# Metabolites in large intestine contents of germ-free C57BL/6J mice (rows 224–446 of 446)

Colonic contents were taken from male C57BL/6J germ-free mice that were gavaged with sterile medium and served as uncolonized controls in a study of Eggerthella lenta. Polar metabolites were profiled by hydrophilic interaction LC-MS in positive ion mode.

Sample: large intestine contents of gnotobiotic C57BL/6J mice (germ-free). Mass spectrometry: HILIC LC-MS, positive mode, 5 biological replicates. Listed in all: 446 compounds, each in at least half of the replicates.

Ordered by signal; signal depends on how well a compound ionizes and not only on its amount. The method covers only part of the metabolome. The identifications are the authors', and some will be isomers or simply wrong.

molecule	found_in
Phe-Ile	5/5
2'-Deoxycytidine	5/5
N-Acetylornithine	5/5
N-Acetyltryptophan	5/5
Deoxyinosine	5/5
1-Methylhistamine	5/5
Asn-Ile-Lys	5/5
Gly-Gly-Lys	5/5
Gln-Thr	5/5
Met-Gln	5/5
Wogonoside	5/5
Alanyl-Glutamic acid	5/5
Ala-Pro	5/5
Glucosamine	5/5
Saccharopine	5/5
CAR 16:0;OH	5/5
Methionyl-Valine	5/5
Phytosphingosine	5/5
PC 18:2_18:2	5/5
Pro-Arg	5/5
Melezitose	5/5
Stachydrine	5/5
Asp-Asp-Lys	5/5
Lys-Ile	5/5
Asparaginyl-arginine	5/5
Arg-Val	5/5
Ala-Gln	5/5
N-Monomethylarginine	5/5
Ala-Val-Lys	5/5
Thr-Gly-Lys	5/5
5-Methyl-2'-deoxycytidine	5/5
Galactosamine	5/5
Glutamyl-Alanine	5/5
Thr-Asp-Lys	5/5
Diosmin	5/5
Met-Ile	5/5
Leu-His	5/5
His-Ser	5/5
Pyridoxamine	5/5
Thr-Pro-Lys	5/5
CAR 10:0	5/5
Ile-His	5/5
Glu-Gln	5/5
Met-Lys	5/5
Arg-Glu	5/5
MG 18:3	5/5
Maltotriose	5/5
Glutaminyl-Glutamic acid	5/5
Asp-Leu-Lys	5/5
Gly-Ile-Arg	5/5
Homocitrulline	5/5
Tauroursodeoxycholic acid	5/5
Gly-Glu	5/5
Val-Ile-Lys	5/5
2'-O-Methylcytidine	5/5
Ala-Phe	5/5
Valyl-Methionine	5/5
Asp-Pro	5/5
7,8-Dihydrobiopterin	5/5
Tyrosyl-Valine	5/5
Arg-Leu	5/5
Gly-Ile-Lys	5/5
Carnosine	5/5
Thr-Gln	5/5
Gln-Val-Lys	5/5
gamma-Glutamylmethionine	5/5
Gln-Lys	5/5
Ser-Leu-Lys	5/5
Gly-Thr	5/5
Vitexin	5/5
5-Methylcytidine	5/5
Gly-Pro-Lys	5/5
Gly-Leu-Lys	5/5
His-Glu	5/5
Phe-Ser	5/5
Gly-Ala-Arg	5/5
Leu-Ile-Lys	5/5
Coproporphyrin III	5/5
6''-O-Acetyldaidzin	5/5
Tyr-Lys	5/5
His-Asn	5/5
Ser-Gly	5/5
Val-Leu-Lys	5/5
Sucrose	3/5
4-Hydroxyquinoline	5/5
Ser-Gly-Arg	5/5
Ala-Ala-Lys	5/5
Ala-Gly-Lys	5/5
Asp-Asp-Arg	5/5
Phenylacetylglutamine	5/5
Ala-Ile-Lys	5/5
Tyr-Arg	5/5
Glycyl-Phenylalanine	5/5
N,N'-Diacetylchitobiose	5/5
Cer 18:1;O2/18:0	5/5
LPC 19:0	5/5
Ala-Ala-Arg	5/5
Ser-Ser	5/5
PC 18:1_18:1	5/5
Thr-Leu-Lys	5/5
gamma-Glutamylglutamic acid	5/5
Glu-Thr	5/5
Gln-Leu-Lys	5/5
Asn-Glu-Lys	5/5
Ala-Ile-Arg	5/5
Leu-Met	5/5
Leu-Trp	5/5
Ile-Ile-Lys	5/5
Indole-6-carboxaldehyde	5/5
Ala-Glu-Lys	5/5
Cytidine	5/5
Gly-Asp-Arg	5/5
Val-Val-Lys	5/5
Lanthionine	5/5
Gly-His	5/5
Putrescine	5/5
Gln-Ser	5/5
Val-Gly-Lys	5/5
S-Adenosylmethionine	5/5
Diethanolamine	5/5
6-Biopterin	5/5
LPC 24:1	5/5
Ser-Ile-Lys	5/5
Thr-Ile-Lys	5/5
N-Acetylmannosamine	5/5
Leucyl-Tyrosine	5/5
Asp-Gly-Arg	5/5
gamma-Glutamylglutamine	5/5
Leu-Leu-Lys	5/5
Ser-Gln	5/5
LPC 20:0	5/5
Uracil	5/5
His-Tyr	5/5
Ala-Pro-Arg	5/5
GABA	5/5
Leu-Ala-Lys	5/5
PC 16:0_20:5	5/5
Ser-Val-Lys	5/5
Val-Ala-Lys	5/5
Triethanolamine	5/5
Thr-His	5/5
Ile-Gly-Lys	5/5
Ser-Pro-Arg	5/5
Imidazoleacetic acid	5/5
Valyl-tryptophan	5/5
5-Hydroxylysine	5/5
Ser-Pro-Lys	5/5
Anserine	5/5
5'-Methylthioadenosine	5/5
Gly-Ser	5/5
PC 16:0_22:6	5/5
Arg-Phe	5/5
Leu-Ile-Arg	5/5
Val-Leu-Arg	4/5
Thr-Glu-Lys	5/5
Gln-Arg	5/5
Asparaginyl-Valine	5/5
Guanidinosuccinic acid	5/5
Galactotetraose	5/5
Pyridoxine	5/5
Pro-Ala-Lys	5/5
Glu-Leu-Lys	5/5
His-Lys	5/5
4-Pyridoxic acid	5/5
LPC 22:1	5/5
CAR 5:0;OH	5/5
Leu-Leu-Arg	5/5
Pyridoxal	5/5
Tyr-Glu	5/5
Tyr-Ser	5/5
Lys-Lys	5/5
Leu-Pro-Lys	5/5
Lys-Phe	5/5
Thr-Gly-Arg	5/5
Kynurenic acid	5/5
Asn-Gly-Lys	5/5
Ile-Pro-Ile	5/5
Riboflavin	5/5
Met-Arg	5/5
Kaempferol 3-O-rutinoside	5/5
Asn-Pro-Lys	5/5
Lys-Asp-Lys	5/5
Biliverdin	5/5
Trp-Lys	5/5
Phosphocholine	5/5
Leu-Glu-Lys	5/5
Gln-Glu-Lys	5/5
Ser-His	5/5
Tyr-Leu-Lys	5/5
1-Acetylimidazole	5/5
N-Acetylcytidine	5/5
Spermine	5/5
N-Acetylcarnosine	5/5
Ile-Val-Arg	5/5
PC 18:1_14:0	5/5
Ile-Glu-Lys	5/5
Thr-Ser-Lys	5/5
Met-Gln-Lys	5/5
Leu-Ala-Arg	5/5
Ala-Glu-Arg	5/5
Thr-Glu	5/5
Ser-Arg	5/5
His-Arg	5/5
Arg-Lys	5/5
Spinosine	5/5
Sissotrin	5/5
N-Acetylglucosamine	5/5
Gly-Gln-Arg	5/5
Thymidine	5/5
Xanthosine	5/5
Phe-Ile-Lys	5/5
Asn-Ser	5/5
Phenylacetaldehyde	5/5
3-Methylcytidine	5/5
N2-Methylguanosine	5/5
His-Asp	5/5
TMAO	3/5
Met-Trp	5/5
Mannotriose	4/5
His-His	5/5
Ala-Phe-Lys	5/5
LPC 15:0	5/5
Lys-Pro-Lys	5/5